Compounds identified in organic basil leaves (Ocimum basilicum)

Organic basil leaves were extracted and analysed by untargeted liquid chromatography–tandem mass spectrometry under a standardised food metabolomics protocol. Compounds were named by matching their fragmentation spectra against reference libraries. This approach captures only a small share of what the leaf contains.

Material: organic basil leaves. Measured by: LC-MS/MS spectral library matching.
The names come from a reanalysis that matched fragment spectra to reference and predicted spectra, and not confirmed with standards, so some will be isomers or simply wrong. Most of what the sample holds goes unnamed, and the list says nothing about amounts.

  12-Hydroxyjasmonic acid
  Feruloyltyramine
  Kynurenic acid
  Loliolide
  Nevadensin
  Phenylalanine
  Tryptophan
  Tyrosine

Nevadensin is a methoxylated flavone characteristic of basil, and loliolide is a common carotenoid breakdown product in green leaves. 12-Hydroxyjasmonic acid is a hydroxylated, largely inactivated form of the wound hormone jasmonic acid, and feruloyltyramine is a hydroxycinnamic acid amide linked to cell-wall reinforcement in plants.